RP2 (Protein XRP2), Gallus gallus [Q5ZHN4]

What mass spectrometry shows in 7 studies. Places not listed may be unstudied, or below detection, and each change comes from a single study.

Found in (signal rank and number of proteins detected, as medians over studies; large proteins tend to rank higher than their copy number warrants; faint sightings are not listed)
* brain [rank 1600 of 6300 (1 study)]
* embryonic fibroblasts [rank 1400 of 2300 (1 study)]
* bursa of Fabricius (Gallus gallus with Reticuloendotheliosis virus) [rank 2400 of 5600 (1 study)]
* DT40 cells [rank 2400 of 5100 (2 studies, 1600 to 3200)]
* liver [rank 2500 of 5300 (1 study)]

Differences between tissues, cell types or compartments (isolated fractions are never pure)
* migrasomes (collagen) vs cell body [Gallus gallus embryo cells]: 2.9× higher (n=3)